**BP1838 Exported protein in Bordetella pertussis**

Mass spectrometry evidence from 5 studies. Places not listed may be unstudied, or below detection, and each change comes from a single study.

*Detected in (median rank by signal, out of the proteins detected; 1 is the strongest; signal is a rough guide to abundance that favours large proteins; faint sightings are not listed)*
cultured cells  #530 of 1500 (4 studies, 200 to 790)

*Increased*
18 h 45 min vs 12 h of batch culture — Bordetella pertussis Tohama I cells from batch bioreactor cultures in chemically defined Stainer-Scholte-derived medium — 1.5× (n=3)

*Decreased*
iron-depleted vs iron-replete medium, wild type — Bordetella pertussis Tohama I cultured in Steiner-Scholte medium — quantified only in WT iron-replete (n=4)
iron-depleted vs iron-replete medium, hfq mutant — Bordetella pertussis Tohama I cultured in Steiner-Scholte medium — quantified only in hfq mutant iron-replete (n=4)